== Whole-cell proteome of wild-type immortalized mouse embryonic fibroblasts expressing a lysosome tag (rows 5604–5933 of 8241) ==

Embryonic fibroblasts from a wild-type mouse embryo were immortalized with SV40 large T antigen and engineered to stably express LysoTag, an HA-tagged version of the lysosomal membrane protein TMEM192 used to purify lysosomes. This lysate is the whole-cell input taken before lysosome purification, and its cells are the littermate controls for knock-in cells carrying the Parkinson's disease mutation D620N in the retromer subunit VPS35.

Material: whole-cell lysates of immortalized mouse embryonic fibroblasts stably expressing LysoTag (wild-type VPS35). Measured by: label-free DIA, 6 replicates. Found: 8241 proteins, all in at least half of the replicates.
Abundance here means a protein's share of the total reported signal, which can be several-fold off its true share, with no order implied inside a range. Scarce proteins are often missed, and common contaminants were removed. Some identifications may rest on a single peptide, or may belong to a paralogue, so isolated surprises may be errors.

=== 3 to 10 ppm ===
Abhd13; Abhd6; Acd; Actn2; Actr5; Adamts1; Adamtsl4; Aebp2; Aen; Agap1/Agap3; Ahrr; Aifm2; Akirin2; Alg3; Alkbh7; Angel2; Ap1s2; Arfrp1; Arhgap18; Arhgap23; Arhgef10; Arl14ep; Armh3.
Armt1; Arnt; Asah2; Atg16l1; B3GNT2; B9d2; Bcat1; Bend3; Bmal1; Bmi1; Bmpr1a; Bnip3l; Bola3; Brat1; Brcc3dc; Brd1; Brd9; Brms1l; C2cd2; Cactin; Camk1; Carmil1; Cbfa2t3/Cbfa2t2/Runx1t1.
Ccdc90b; Ccn5; Cct6b; Ccz1; Cdca2; Cdca5; Cdk17; Cdk5rap2; Cdkn1a; Cenpb; Cep295; Cers4; Cgnl1; Chd1l; Chmp7; Cibar1; Clasrp; Cmss1; Cnnm3; Cnp; Cnst; Coil; Col11a1.
Commd6; Commd7; Coq5; Crip1; Crtc1; Crtc3; Ctso; Cyp2j6; Daam2; Dcbld2; Dcp2; Dennd2a; Dmac2l; Dnajc15; Dnajc30; Dnmbp; Dnph1; Dock9; Dph1; Dtl; Dtnb; Dusp11; Dusp12.
Dusp14; Dync2h1; Eola1; Ercc2; Exd2; Faap100; Fastkd5; Fbxo2; Fem1b; Fhdc1; Fkrp; Flad1; Focad; Frk; Frmd4a; Fundc1; Furin; Gamt; Gan; Gas6; Ggh; Glrx2; Gmpr.
Golph3l; Gpam; Gpat4; Gpr89; Gpt2; Gtf2h2; Gtpbp10; Gxylt2; Haus7; Herc2; Hif1an; Hltf; Hmg20b; Hmmr; Hscb; Hspa12b; Id1; Idua; Ikbkb; Il10rb; Il1r1; Ints15; Iqsec1.
Iqsec2/Iqsec1; Itpripl2; Jade3; Kiaa0319l; Kifap3; Kmt2c; L3mbtl2/Mbtd1; Laptm4a; Layn; Leng8; Lmo4; Lpcat4; Lrch2/Lrch3; Lrig3; Lrp10; Lrrtm3; Ly6c1; Magi1; Maob; Mapk8; Mapk9; Mast4; Maz.
Med13; Med19; Med4; Mettl3; Mfsd14b; Mindy3; Mink1; Mitd1; Mlycd; Mpp2; Mpv17l2; Mrps18c; mt-Nd3; Mterf2; Mterf3; Mtfr1; Mthfd2l; Naa40; Naaa; Nbea; Nf2; Nfrkb; Nfya.
Nhsl3; Npepl1; Nr2c2; Nsd1; Nsrp1; Nudt4; Nufip1; Oplah; Orc2; Orc3; Ormdl2; Osbpl2; Ig kappa chain V region Mem5 (P84750); Pag1; Pan3; Paxip1; Pcdhb8/Pcdhb6; Pcmtd1; Pcnx3; Pdcd2l; Pdk1/Pdk3; Pdxp; Pex12.
Pex13; Pgap1; Pign; Plekhf2; Plin2; Pnpla8; Polr3d; Pomgnt2; Pomt1; Pou2f1; Psmg4; Pwwp2a; Pwwp3a; Uncharacterized protein KIAA0930 homolog (Q3UE31); UPF0711 protein C18orf21 homolog (Q5XFZ0); UPF0688 protein C1orf174 homolog (Q80WR5); Uncharacterized protein CXorf38 homolog (Q8C5K5); UPF0598 protein C8orf82 homolog (Q8VE95); Rab11fip1; Rab27a; Rab39b; Rabepk; Rad17.
Rbm43; Rcbtb2; Relb; Rere; Rgs10; Rilpl1; Ripk2; Rnaseh1; Rnf14; Rnf157/Mgrn1; Rnf170; Rnf6; Rsbn1; Rxrb; Scyl3; Sdhaf4; Sec11c; Selenos; Sephs2; Setx; Sgms1; Shroom2/Shroom4; Shtn1.
Sirt5; Slc25a30; Slc30a6; Slc35b4; Slc8a2; Sms; Smyd2; Snapin; Sos1; Spats2l; Spg11; Sphk2; Srd5a3; Ss18; St3gal4; Steap1; Stk10; Stxbp6; Surf2; Suv39h1; Synm; Sys1; Tada1.
Taf1; Taf2; Tasor2; Tbc1d23; Tbck; Tbp; Tbrg1; Tdg; Tdp1; Terf2ip; Tex30; Tgs1; Thap12; Thnsl1; Tlcd1; Tm2d2; Tm7sf2; Tmem126b; Tmem167b; Tmem175; Tmem205; Tmem50a; Tmem68.
Tmem87b; Tnip1; Tnrc18; Trappc10; Trim24; Trim7; Trmt11; Trnau1ap; Tsen15; Tsku; Ttc17; Tysnd1; Ubl3; Unk; Vgll3; Vhl; Vnn1; Vps37a; Vsig10; Wrap53; Xiap; Zbtb33; Zcchc17.
Zdhhc21; Zfp91; Zfyve16; Znf280d/Znf280c; Znf516; Znf609; Znf687; Znf703.